== Homo sapiens UBAC1 (Ubiquitin-associated domain-containing protein 1) [Q9BSL1] (entries 1 to 179 of 358) ==

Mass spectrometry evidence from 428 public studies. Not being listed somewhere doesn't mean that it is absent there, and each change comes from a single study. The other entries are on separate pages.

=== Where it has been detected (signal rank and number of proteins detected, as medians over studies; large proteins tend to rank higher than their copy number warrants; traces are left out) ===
• reticulocytes  no. 140 of 1200 (1 study)
• red blood cells  no. 200 of 650 (6 studies, 88 to 270)
• bone marrow reticulocytes  no. 390 of 1700 (1 study)
• H460 cells  no. 770 of 6500 (1 study)
• cerebral thrombus  no. 250 of 530 (1 study)
• K562 cells  no. 940 of 5900 (23 studies, middle half 580 to 1200)
• blood  no. 440 of 950 (3 studies, 360 to 460)
• vertebra  no. 1100 of 5700 (1 study)
• skull  no. 1000 of 5100 (1 study)
• soleus muscle  no. 1000 of 4700 (2 studies, 920 to 1100)
• intervertebral disc  no. 680 of 1400 (1 study)
• lymph node perfusate  no. 790 of 1500 (1 study)
• thrombus  no. 1000 of 2300 (1 study)
• QBI-293 cells  no. 1800 of 7000 (1 study)
• pelvis  no. 1600 of 5400 (1 study)
• EBC-1 cells  no. 1800 of 7100 (1 study)
• HEK293 Flp-In cells  no. 2100 of 8400 (1 study)
• skeletal muscle fibers  no. 1100 of 2300 (6 studies, 970 to 1700)
• mural thrombus  no. 960 of 1700 (1 study)
• skeletal muscle  no. 1200 of 2600 (12 studies, middle half 910 to 1400)
• heart left ventricle  no. 1800 of 5500 (3 studies, 1700 to 2100)
• type 2 skeletal muscle fibers  no. 1100 of 1900 (1 study)
• colon cancer cells  no. 2000 of 6100 (1 study)
• Merkel cell carcinoma xenograft tumor (Homo sapiens with Mus musculus)  no. 2700 of 11000 (1 study)
• SET-2 cells  no. 2000 of 5900 (1 study)
• subcutaneous adipose tissue  no. 1800 of 4800 (2 studies)
• head and neck squamous cell carcinoma tumor  no. 2500 of 9200 (1 study)
• type 1 skeletal muscle fibers  no. 1100 of 1900 (1 study)
• MEG-01 cells  no. 2300 of 7300 (2 studies, 1800 to 2800)
• skull bone marrow  no. 1800 of 4300 (1 study)
• HaCaT cells  no. 2400 of 7500 (4 studies, 2000 to 3100)
• OCI-AML2 cells  no. 1900 of 4400 (1 study)
• Kasumi-1 cells  no. 1600 of 3000 (1 study)
• UT-7 cells  no. 2200 of 5900 (1 study)
• foreskin fibroblasts  no. 2500 of 7200 (1 study)
• Ewing sarcoma xenograft tumors (Homo sapiens with Mus musculus)  no. 2300 of 5600 (1 study)
• 1321N1 cells  no. 3200 of 11000 (1 study)
• embryoid bodies  no. 2600 of 7200 (1 study)
• HEK293T cells (Homo sapiens with Severe acute respiratory syndrome coronavirus 2)  no. 2300 of 5200 (1 study)
• cerebral cortex  no. 2400 of 5600 (1 study)
• vertebra bone marrow  no. 2400 of 5400 (1 study)
• pelvis bone marrow  no. 2400 of 5500 (1 study)
• interventricular septum  no. 2400 of 5400 (1 study)
• myocardium  no. 2500 of 6000 (1 study)
• left ventricle  no. 2500 of 5600 (4 studies, 2000 to 3500)
• breast  no. 2900 of 7300 (1 study)
• HEK293A cells  no. 2200 of 4400 (1 study)
• A549 cells (Homo sapiens with Simian adenovirus Y25 with Severe acute respiratory syndrome coronavirus 2)  no. 2700 of 6400 (1 study)
• right ventricle myocardium  no. 1700 of 2600 (1 study)
• left atrium  no. 2500 of 5300 (1 study)
• AMO-1 cells  no. 2500 of 5300 (1 study)
• NALM-6 cells  no. 3100 of 8100 (1 study)
• HMy2.C1R cells  no. 3000 of 7700 (1 study)
• LM2 cells  no. 3000 of 7400 (1 study)
• ovarian tumor  no. 3100 of 8100 (2 studies, 1300 to 5000)
• metastatic pancreatic ductal adenocarcinoma tumor  no. 3000 of 7000 (1 study)
• T47D cells  no. 2600 of 5300 (2 studies, 2100 to 3100)
• cancer cell lines  no. 3000 of 6900 (2 studies, 2100 to 3800)
• cerebral organoids  no. 3000 of 7200 (4 studies, 1800 to 5300)
• medulla oblongata  no. 1900 of 2900 (1 study)
• hESC-derived organoids  no. 3100 of 7200 (1 study)
• naive pluripotent stem cells  no. 2400 of 4300 (1 study)
• GP2d cells  no. 2900 of 6200 (1 study)
• Flp-In 293 cells  no. 3300 of 7700 (1 study)
• cultured adipocytes  no. 2900 of 6000 (1 study)
• bone marrow plasma cells  no. 2900 of 5900 (1 study)
• keratinocytes  no. 2500 of 4300 (1 study)
• dermal microvascular endothelial cells  no. 3100 of 6700 (2 studies, 2600 to 3700)
• epidermis of skin equivalent  no. 2300 of 3700 (1 study)
• sensorimotor cortex  no. 2200 of 3200 (1 study)
• A549-ACE2 cells (Homo sapiens with Severe acute respiratory syndrome coronavirus 2)  no. 3000 of 6300 (1 study)
• iPSC-derived macrophages  no. 2800 of 5300 (1 study)
• kidney tubules  no. 2700 of 5000 (1 study)
• T-ALL cells  no. 3300 of 7500 (1 study)
• prefrontal cortex  no. 3600 of 8500 (1 study)
• iPSC-derived neuronal cells  no. 3400 of 7600 (1 study)
• BT-549 cells  no. 3300 of 7200 (2 studies, 3100 to 3600)
• DLD-1 cells  no. 3800 of 9300 (2 studies, 2000 to 5600)
• medulloblastoma  no. 3600 of 8200 (1 study)
• carotid atherosclerotic plaque  no. 2600 of 4400 (1 study)
• temporal cortex  no. 2900 of 5300 (1 study)
• right atrium  no. 2900 of 5200 (2 studies, 2600 to 3100)
• SCC61 cells  no. 2300 of 3300 (1 study)
• medulloblastoma tumor  no. 3600 of 8300 (1 study)
• acute myeloid leukemia cells  no. 2600 of 4300 (1 study)
• sperm  no. 2700 of 4500 (4 studies, 1500 to 3400)
• SEM cells  no. 3600 of 8100 (1 study)
• 2-cell embryo  no. 3100 of 6100 (1 study)
• HEK293T cells  no. 3200 of 6400 (21 studies, middle half 2400 to 4200)
• hippocampus  no. 2600 of 4100 (1 study)
• MCF-7 cells  no. 3300 of 6900 (11 studies, middle half 2900 to 3900)
• mammary epithelial and breast cancer cell lines  no. 2600 of 4300 (1 study)
• lung  no. 3800 of 8800 (3 studies, 3000 to 4700)
• patient-derived tumoroids  no. 3300 of 6600 (1 study)
• HMC3 cells  no. 3700 of 8200 (1 study)
• jejunal enterocytes  no. 3300 of 6200 (1 study)
• VCaP cells  no. 3500 of 7100 (1 study)
• KBM-7 cells  no. 3600 of 7500 (1 study)
• A549-ACE2 cells  no. 3300 of 6300 (1 study)
• jejunal mucosa  no. 3400 of 6400 (1 study)
• LNCaP AI cells  no. 3500 of 6700 (1 study)
• PC-3 cells  no. 3700 of 7600 (3 studies, 3500 to 4700)
• blood neutrophils  no. 2900 of 4500 (2 studies, 2500 to 3200)
• SUM159PT cells  no. 3500 of 6800 (2 studies, 2500 to 4600)
• 22Rv1 cells  no. 3000 of 5100 (3 studies, 2700 to 4300)
• HEL92.1.7 cells  no. 3300 of 5800 (1 study)
• HCC1937 cells  no. 2700 of 4100 (1 study)
• HEL cells  no. 3200 of 5500 (1 study)
• NCI-H1568 cells  no. 3700 of 7200 (1 study)
• colorectal tumor  no. 3900 of 8000 (2 studies, 3200 to 4700)
• JJN-3 cells  no. 4000 of 8400 (1 study)
• LGG275 astrocytoma cells  no. 3200 of 5300 (1 study)
• A375 cells  no. 3700 of 7200 (4 studies, 3400 to 4800)
• RKO cells  no. 3700 of 7100 (4 studies, 2600 to 4400)
• heart  no. 2900 of 4400 (2 studies, 2900 to 3000)
• RC-K8 cells  no. 3900 of 7800 (1 study)
• glioblastoma cells  no. 3800 of 7200 (3 studies, 3700 to 3900)
• THP-1 cells  no. 3500 of 6100 (4 studies, 1800 to 4600)
• brain  no. 3000 of 4500 (2 studies, 2400 to 3500)
• fibroblasts (Homo sapiens with human cytomegalovirus)  no. 3600 of 6600 (1 study)
• pancreatic stellate cells  no. 2900 of 4200 (1 study)
• NCI-H929 cells  no. 4100 of 8500 (1 study)
• THP-1 macrophages (Homo sapiens with Vaccinia virus)  no. 3800 of 7200 (1 study)
• NCI-H1975 cells  no. 4000 of 7900 (1 study)
• lymphoma cell lines  no. 4300 of 9100 (1 study)
• dentate gyrus  no. 3200 of 4900 (1 study)
• HAP1 cells  no. 3800 of 7100 (10 studies, middle half 3300 to 4600)
• articular chondrocytes  no. 3900 of 7200 (1 study)
• iPSC-derived neurons  no. 4000 of 7500 (2 studies, 3200 to 4700)
• nasal epithelium ALI culture  no. 3000 of 4300 (1 study)
• iPSC-derived microglia  no. 3700 of 6500 (1 study)
• glioma stem cells  no. 4200 of 8500 (2 studies, 3000 to 5400)
• iPSC-derived astrocytes (Homo sapiens with JC polyomavirus)  no. 4000 of 7600 (1 study)
• A549-hACE2 cells (Homo sapiens with Severe acute respiratory syndrome coronavirus 2)  no. 3800 of 6700 (1 study)
• substantia nigra  no. 3300 of 5200 (1 study)
• liver  no. 3600 of 6200 (4 studies, 3300 to 4600)
• SK-MEL-147 cells  no. 4100 of 8000 (1 study)
• OV81.2 cells  no. 3900 of 7200 (1 study)
• SW480 cells  no. 4100 of 7900 (5 studies, 3000 to 4500)
• colorectal cancer organoids  no. 3700 of 6300 (2 studies, 3600 to 3800)
• LNCaP cells  no. 3800 of 6700 (3 studies, 3600 to 5300)
• A2780 cells  no. 4100 of 7600 (2 studies, 3500 to 4600)
• bronchoalveolar lavage fluid  no. 3200 of 4600 (1 study)
• A-498 cells  no. 4000 of 7400 (1 study)
• U1 cells (Homo sapiens with Human immunodeficiency virus 1)  no. 3700 of 6400 (1 study)
• MDA-MB-231 cells  no. 4000 of 7300 (8 studies, middle half 3600 to 4200)
• neutrophils  no. 3300 of 5000 (1 study)
• pleura  no. 3500 of 5500 (1 study)
• Flp-In T-REx 293 cells  no. 4300 of 8300 (1 study)
• A549-hACE2 cells  no. 3900 of 6700 (1 study)
• U-87 MG cells  no. 4200 of 7900 (2 studies, 3800 to 4600)
• intestinal epithelial cell monolayers  no. 3500 of 5500 (1 study)
• esophagus  no. 3700 of 6000 (1 study)
• HFFF-TERT fibroblasts (Homo sapiens with human cytomegalovirus)  no. 3600 of 5800 (1 study)
• PLB-985 cells  no. 3600 of 5900 (1 study)
• iPSC-derived retinal pigment epithelium  no. 4100 of 7600 (1 study)
• NCI-H292 cells  no. 3700 of 6000 (1 study)
• THP-1 macrophages  no. 3500 of 5500 (3 studies, 1900 to 3600)
• mobilized peripheral blood CD34+ cells  no. 4300 of 8300 (1 study)
• KM12SM cells  no. 3900 of 6700 (1 study)
• SaOS-2 cells  no. 4000 of 7000 (1 study)
• cervical squamous cell carcinoma cells  no. 3800 of 6300 (1 study)
• NT2-D1 cells  no. 3300 of 4800 (1 study)
• OCI-Ly1 cells  no. 4300 of 7900 (1 study)
• OVCAR-8 cells  no. 3900 of 6600 (1 study)
• HT-1080 cells  no. 4500 of 8500 (2 studies, 4300 to 4600)
• KM12C cells  no. 4000 of 6800 (1 study)
• MM.1S cells  no. 3700 of 5900 (5 studies, 3300 to 4000)
• HEK293 cells  no. 4100 of 7300 (21 studies, middle half 3500 to 4400)
• U937 cells  no. 3400 of 4900 (5 studies, 960 to 4000)
• GSC456 glioblastoma stem cells  no. 4100 of 7000 (1 study)
• HL-60 cells  no. 3700 of 5700 (3 studies, 2200 to 3900)
• leukemic stem/progenitor cells  no. 4300 of 7800 (1 study)
• monocyte-derived macrophages  no. 3700 of 5800 (2 studies, 3500 to 4000)
• SIG-M5 cells  no. 3800 of 5800 (1 study)
• Jurkat cells  no. 4200 of 7500 (7 studies, 3200 to 5000)
• pancreatic islets  no. 4100 of 6900 (1 study)
• colon goblet cells  no. 4000 of 6800 (1 study)
• 1BR3-hTERT cells  no. 4200 of 7400 (1 study)